# LYK3 LysM domain receptor-like kinase 3, Arabidopsis thaliana [F4IB81]

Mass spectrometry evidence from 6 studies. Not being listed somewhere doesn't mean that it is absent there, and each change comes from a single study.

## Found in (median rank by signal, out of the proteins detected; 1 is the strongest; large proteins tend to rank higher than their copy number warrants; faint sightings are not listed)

• seedling  no. 3300 of 5800 (2 studies, 2800 to 3900)
• whole plant  no. 5100 of 8500 (2 studies, 3100 to 7100)

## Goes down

• ciaf1-1 mutant vs wild type Col-0, in leaves of mature rosette of Arabidopsis thaliana: 1.3× (n=2)
• 24 h white light vs 0 h (etiolated), in whole seedlings of Arabidopsis thaliana Col-0 grown 3 days in the dark: 1.9× (n=3)
• 96 h white light vs 0 h (etiolated), in whole seedlings of Arabidopsis thaliana Col-0 grown 3 days in the dark: 2.5× (n=3)
• nitrogen starvation vs control with nitrogen, in Arabidopsis thaliana Col-0 plants: 2.6× (n=4)